Title: APZ42_033197 – Cytochrome-b5 reductase in Daphnia magna

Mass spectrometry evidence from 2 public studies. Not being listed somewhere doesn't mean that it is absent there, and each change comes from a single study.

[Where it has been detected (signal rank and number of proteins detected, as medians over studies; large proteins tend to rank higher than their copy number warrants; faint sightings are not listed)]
* gut | rank 360 of 5000 (1 study)
* whole body | rank 480 of 4400 (1 study)
* whole organism | rank 690 of 2300 (1 study)